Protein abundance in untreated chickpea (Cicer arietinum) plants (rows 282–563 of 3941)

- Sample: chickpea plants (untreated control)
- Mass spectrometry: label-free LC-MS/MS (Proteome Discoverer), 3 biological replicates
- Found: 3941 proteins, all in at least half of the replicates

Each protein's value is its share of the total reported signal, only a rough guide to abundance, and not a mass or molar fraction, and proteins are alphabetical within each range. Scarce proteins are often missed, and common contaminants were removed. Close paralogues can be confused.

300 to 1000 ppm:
gene name	protein
14-3-3	14-3-3
A0A076L4T4	Peroxidase
A0A0A7U549	Cysteine protease
CAIFR	isoflavone reductase homolog
CYP93C3	isoflavone synthase precursor
FER1	Ferritin
LOC101488235	Plasma membrane intrinsic polypeptide
LOC101488330	Profilin
LOC101488396	60S ribosomal protein L18
LOC101488474	2-methylene-furan-3-one reductase-like
LOC101488535	alcohol dehydrogenase 1-like
LOC101488671	Nascent polypeptide-associated complex subunit beta
LOC101488828	ADP,ATP carrier protein 1, mitochondrial-like
LOC101488886	11S globulin seed storage protein 2-like
LOC101488943	probable glutathione S-transferase
LOC101488996	Glutathione peroxidase
LOC101489223	Chlorophyll a-b binding protein, chloroplastic
LOC101489434	glycine-rich RNA-binding protein
LOC101489509	Citrulline--aspartate ligase
LOC101489573	60S ribosomal protein L35a-1
LOC101489588	glutathione transferase
LOC101489605	Peptidyl-prolyl cis-trans isomerase
LOC101489653	26S proteasome non-ATPase regulatory subunit 8 homolog A-like
LOC101489753	thioredoxin H-type-like
LOC101489874	NADH-cytochrome b5 reductase
LOC101489919	Adenylosuccinate synthetase, chloroplastic
LOC101490067	Uroporphyrinogen decarboxylase
LOC101490107	delta-1-pyrroline-5-carboxylate dehydrogenase 12A1, mitochondrial
LOC101490160	60S ribosomal protein L3-1
LOC101490301	nascent polypeptide-associated complex subunit alpha-like protein 2
LOC101490317	60S ribosomal protein L18a
LOC101490441	probable nucleoredoxin 1
LOC101490477	monocopper oxidase-like protein SKU5
LOC101490478	ATP:AMP phosphotransferase
LOC101490519	30S ribosomal protein S1, chloroplastic
LOC101490578	Pectinesterase
LOC101490710	probable NADH dehydrogenase [ubiquinone] 1 alpha subcomplex subunit 5, mitochondrial
LOC101490861	Folate gamma-glutamyl hydrolase
LOC101490898	Sucrose synthase
LOC101490900	protein ILITYHIA
LOC101490950	26S proteasome regulatory subunit 8 homolog A
LOC101491094	aspartyl protease AED3-like
LOC101491142	aspartyl protease AED3-like
LOC101491162	heat shock 70 kDa protein 15-like
LOC101491283	Lipoxygenase
LOC101491355	Alanine--glyoxylate aminotransferase
LOC101491362	ATP-dependent zinc metalloprotease FTSH, chloroplastic
LOC101491397	Acyl-coenzyme A oxidase
LOC101491586	Beta-ketoacyl-[acyl-carrier-protein] synthase I
LOC101491684	importin subunit beta-1
LOC101491723	Alpha-MPP
LOC101491734	aminopeptidase P1
LOC101492102	probable methyltransferase PMT26
LOC101492145	probable calcium-binding protein CML13
LOC101492179	GDSL esterase/lipase At5g33370
LOC101492190	Elongation factor G, chloroplastic
LOC101492322	NAP1-related protein 2
LOC101492328	L-ascorbate oxidase homolog
LOC101492339	Methionyl-tRNA synthetase
LOC101492715	exportin-2
LOC101492731	3-hydroxyacyl-CoA dehydrogenase
LOC101492792	Coatomer subunit beta'
LOC101493126	Dolichyl-diphosphooligosaccharide--protein glycosyltransferase 48 kDa subunit
LOC101493140	ATP citrate synthase
LOC101493242	Glutaredoxin-dependent peroxiredoxin
LOC101493258	Pectin acetylesterase
LOC101493286	Germin-like protein
LOC101493356	GTP-binding protein SAR1A
LOC101493383	Glycerophosphodiester phosphodiesterase
LOC101493704	Chlorophyll a-b binding protein, chloroplastic
LOC101493724	60S ribosomal protein L35-like
LOC101493776	universal stress protein PHOS32
LOC101493829	Glutaminyl-tRNA synthetase
LOC101493850	glycine-rich RNA-binding protein-like
LOC101493855	NAD(P)H-dependent 6'-deoxychalcone synthase
LOC101494025	Coproporphyrinogen oxidase
LOC101494630	1-deoxy-D-xylulose-5-phosphate reductoisomerase
LOC101495124	S-formylglutathione hydrolase
LOC101495167	endo-1,31,4-beta-D-glucanase-like
LOC101495236	cullin-associated NEDD8-dissociated protein 1
LOC101495408	BAHD acyltransferase DCR
LOC101495552	ruBisCO large subunit-binding protein subunit beta, chloroplastic-like isoform X1
LOC101495582	dihydroxy-acid dehydratase, chloroplastic
LOC101495904	ras-related protein RABA2a
LOC101495970	Uncharacterized protein LOC101495970
LOC101496075	Elongation factor Tu
LOC101496235	Assimilatory sulfite reductase (ferredoxin)
LOC101496329	Glutathione transferase
LOC101496408	Glutaredoxin-dependent peroxiredoxin
LOC101496514	Dolichyl-diphosphooligosaccharide--protein glycosyltransferase subunit 2
LOC101496531	Prolyl endopeptidase
LOC101496818	subtilisin-like protease SBT1.4
LOC101496924	Uncharacterized protein LOC101496924 isoform 1
LOC101496937	Proteasome subunit beta
LOC101496953	26S proteasome regulatory subunit 6A homolog
LOC101497155	Pyruvate decarboxylase
LOC101497220	arginase 1, mitochondrial
LOC101497226	Adenylyl cyclase-associated protein
LOC101497369	ATP-dependent 6-phosphofructokinase
LOC101497423	Proteasome subunit beta
LOC101497468	Ribosomal protein L19
LOC101497629	Protein transport protein SEC23
LOC101497644	Serine hydroxymethyltransferase
LOC101497812	UDP-glucose 6-dehydrogenase
LOC101498224	cytochrome c1-2, heme protein, mitochondrial
LOC101498320	20 kDa chaperonin, chloroplastic-like
LOC101498423	bifunctional aspartate aminotransferase and glutamate/aspartate-prephenate aminotransferase
LOC101498777	fructokinase-2
LOC101498878	NADP-dependent D-sorbitol-6-phosphate dehydrogenase-like
LOC101498920	Ribose-5-phosphate isomerase
LOC101499374	stem-specific protein TSJT1-like
LOC101499416	Obg-like ATPase 1
LOC101499470	aspartic proteinase isoform X2
LOC101499597	Ubiquitinyl hydrolase 1
LOC101499598	Glutamine synthetase
LOC101499802	Nucleoside diphosphate kinase
LOC101499852	Uncharacterized protein At5g48480
LOC101499899	gamma carbonic anhydrase 1, mitochondrial-like
LOC101500016	calnexin homolog
LOC101500295	Succinate dehydrogenase [ubiquinone] flavoprotein subunit, mitochondrial
LOC101500378	ABA-responsive protein ABR17-like
LOC101500765	T-complex protein 1 subunit epsilon
LOC101500808	60S acidic ribosomal protein P2-1-like
LOC101500941	soluble epoxide hydrolase
LOC101500953	Chlorophyll a-b binding protein, chloroplastic
LOC101500969	probable aspartyl aminopeptidase
LOC101500984	mitochondrial dicarboxylate/tricarboxylate transporter DTC
LOC101501084	Tubulin beta chain
LOC101501223	Peroxidase
LOC101501370	Chalcone-flavonone isomerase family protein
LOC101501415	ATP synthase subunit gamma, mitochondrial
LOC101501416	Plasma membrane ATPase
LOC101501541	Carboxypeptidase
LOC101501666	60S ribosomal protein L32-1-like
LOC101501685	Ubiquitin receptor RAD23
LOC101501712	translocase of chloroplast 159, chloroplastic-like
LOC101501718	enoyl-[acyl-carrier-protein] reductase
LOC101502174	polyadenylate-binding protein RBP45 isoform X1
LOC101502196	Glycine cleavage system H protein
LOC101502335	Dihydrolipoamide acetyltransferase component of pyruvate dehydrogenase complex
LOC101502347	acylamino-acid-releasing enzyme isoform X3
LOC101502417	Pyruvate dehydrogenase E1 component subunit beta
LOC101502477	60S ribosomal protein L26-1
LOC101502483	3-isopropylmalate dehydrogenase
LOC101502705	Formate dehydrogenase, mitochondrial
LOC101502739	probable 60S ribosomal protein L14
LOC101502766	28 kDa ribonucleoprotein, chloroplastic
LOC101502783	ATP synthase gamma chain, chloroplastic
LOC101503313	osmotin-like protein
LOC101503362	enoyl-[acyl-carrier-protein] reductase
LOC101503570	14-3-3-like protein A
LOC101503642	importin-5
LOC101503694	Phosphoribulokinase
LOC101503969	CCT-alpha
LOC101503982	Coatomer subunit beta
LOC101504161	serine/threonine-protein phosphatase 2A 65 kDa regulatory subunit A beta isoform
LOC101504191	Alanine--tRNA ligase
LOC101504264	3-isopropylmalate dehydratase
LOC101504312	Geranylgeranyl reductase
LOC101504346	villin-3-like
LOC101504384	14-3-3-like protein B
LOC101504583	Ribosome-recycling factor, chloroplastic
LOC101504673	Proteasome subunit alpha type
LOC101504748	spermidine synthase 1
LOC101504765	Elongation factor Ts, mitochondrial
LOC101504771	translocon-associated protein subunit beta
LOC101504990	protein phosphatase PP2A regulatory subunit A
LOC101505043	Polyadenylate-binding protein
LOC101505092	oxalate--CoA ligase-like
LOC101505180	60S ribosomal protein L9-like
LOC101505383	Proteasome subunit alpha type
LOC101505387	Photosystem II 10 kDa polypeptide, chloroplastic
LOC101505630	26S proteasome non-ATPase regulatory subunit 13 homolog B
LOC101505799	Annexin
LOC101505826	V-type proton ATPase subunit H
LOC101505867	bifunctional dTDP-4-dehydrorhamnose 3,5-epimerase/dTDP-4-dehydrorhamnose reductase
LOC101506077	Glutathione reductase
LOC101506164	40S ribosomal protein S11
LOC101506203	Aspartate aminotransferase
LOC101506228	D-3-phosphoglycerate dehydrogenase
LOC101506237	caffeic acid 3-O-methyltransferase
LOC101506265	acyl-CoA-binding protein isoform X1
LOC101506279	ferredoxin-dependent glutamate synthase, chloroplastic
LOC101506336	Inorganic diphosphatase
LOC101506526	ATP synthase subunit O, mitochondrial
LOC101506554	Leucyl-tRNA synthetase
LOC101506833	NADPH-dependent aldehyde reductase 1, chloroplastic-like
LOC101506850	29 kDa ribonucleoprotein A, chloroplastic
LOC101506897	nucleosome assembly protein 13-like isoform X2
LOC101507053	S-(hydroxymethyl)glutathione dehydrogenase
LOC101507074	Thiamine thiazole synthase, chloroplastic
LOC101507315	Cysteine synthase
LOC101507357	probable cytosolic oligopeptidase A
LOC101507451	nucleosome assembly protein 13-like isoform X2
LOC101507526	Peroxiredoxin
LOC101507574	V-type proton ATPase subunit C
LOC101507594	Phenylalanine ammonia-lyase
LOC101507693	Malate dehydrogenase
LOC101507778	T-complex protein 1 subunit eta
LOC101507842	Hydroxymethylbilane synthase
LOC101507888	mitochondrial phosphate carrier protein 3, mitochondrial
LOC101507905	ran-binding protein 1 homolog b-like
LOC101507940	Acyl-[acyl-carrier-protein] desaturase
LOC101507942	Delta(24)-sterol reductase
LOC101508288	glutamate--glyoxylate aminotransferase 2
LOC101508341	ATP synthase subunit d, mitochondrial
LOC101508456	Cytochrome b-c1 complex subunit 7
LOC101508463	Proliferating cell nuclear antigen
LOC101508559	dipeptidyl-peptidase 5 isoform X2
LOC101508638	triosephosphate isomerase, chloroplastic
LOC101508930	photosystem I reaction center subunit II, chloroplastic-like
LOC101508932	Protein disulfide-isomerase
LOC101509171	Phosphopyruvate hydratase
LOC101509229	Sucrose synthase
LOC101509255	UDP-arabinopyranose mutase
LOC101509479	Uncharacterized protein LOC101509479
LOC101509488	Isopentenyl-diphosphate Delta-isomerase
LOC101509633	sedoheptulose-1,7-bisphosphatase, chloroplastic
LOC101509746	Formylglycinamide ribonucleotide amidotransferase
LOC101509880	metacaspase-4-like
LOC101509994	trifunctional UDP-glucose 4,6-dehydratase/UDP-4-keto-6-deoxy-D-glucose 3,5-epimerase/UDP-4-keto-L-rhamnose-reductase RHM1
LOC101510459	2-methylene-furan-3-one reductase-like
LOC101510508	NADPH-dependent aldo-keto reductase, chloroplastic-like
LOC101510707	L-ascorbate oxidase homolog
LOC101510709	ankyrin repeat domain-containing protein 2A-like
LOC101510753	phenolic glucoside malonyltransferase 1-like
LOC101510843	NADP-dependent glyceraldehyde-3-phosphate dehydrogenase
LOC101510859	Proteasome subunit alpha type
LOC101510870	diaminopimelate decarboxylase 1, chloroplastic-like
LOC101510886	Magnesium chelatase
LOC101510979	Cysteine synthase
LOC101511153	patellin-3
LOC101511299	Arginyl-tRNA synthetase
LOC101511465	patellin-3-like
LOC101511577	putative phosphatidylglycerol/phosphatidylinositol transfer protein DDB_G0282179
LOC101511683	26S proteasome non-ATPase regulatory subunit 1 homolog
LOC101511786	40S ribosomal protein S6
LOC101511795	universal stress protein PHOS32-like
LOC101511961	Importin subunit alpha
LOC101511981	DEAD-box ATP-dependent RNA helicase 56-like isoform X1
LOC101511999	L-ascorbate peroxidase
LOC101512000	ribulose bisphosphate carboxylase/oxygenase activase 2, chloroplastic
LOC101512077	ubiquitin-conjugating enzyme E2 variant 1D isoform X2
LOC101512113	allene oxide synthase 3-like
LOC101512189	Valyl-tRNA synthetase
LOC101512195	Uncharacterized protein At2g37660, chloroplastic-like
LOC101512249	UDP-arabinopyranose mutase
LOC101512588	Eukaryotic translation initiation factor 3 subunit M
LOC101512635	formate--tetrahydrofolate ligase
LOC101512660	Protein disulfide-isomerase
LOC101512712	Fumarate hydratase
LOC101512859	ATP-dependent zinc metalloprotease FTSH 2, chloroplastic
LOC101513178	argininosuccinate lyase, chloroplastic
LOC101513207	40S ribosomal protein S25
LOC101513292	probable ATP synthase 24 kDa subunit, mitochondrial
LOC101513304	hydroxyphenylpyruvate reductase-like
LOC101513470	uclacyanin-2-like
LOC101513501	26S proteasome non-ATPase regulatory subunit 11 homolog
LOC101513922	Eukaryotic translation initiation factor 3 subunit E
LOC101513966	60S ribosomal protein L27
LOC101514212	protein argonaute 4-like
LOC101514354	Coatomer subunit delta
LOC101514373	Superoxide dismutase
LOC101514461	3-ketoacyl-CoA thiolase 2, peroxisomal
LOC101514483	importin subunit beta-1-like
LOC101514558	NADH dehydrogenase [ubiquinone] 1 alpha subcomplex subunit 9, mitochondrial
LOC101514584	N-acetyl-glutamate semialdehyde dehydrogenase
LOC101514720	Protein disulfide-isomerase
LOC101514746	Clathrin heavy chain
LOC101514916	putative photosystem II oxygen-evolving complex protein PsbP-1
LOC101514919	cinnamoyl-CoA reductase 1
LOC101514965	Peptidylprolyl isomerase
LOC101515075	65-kDa microtubule-associated protein 1
LOC101515078	protein transport protein SEC13 homolog B
LOC101515113	Uncharacterized protein LOC101515113
LOC101515160	Glutathione s-transferase 1
LOC101515773	Proteasome subunit beta
P36908	Acidic endochitinase
plantacyanin	Basic blue copper protein
qor	NAD(P)H dehydrogenase (quinone)
UGT73K2	Glycosyltransferase
UGT91H8	UDP-glycosyltransferase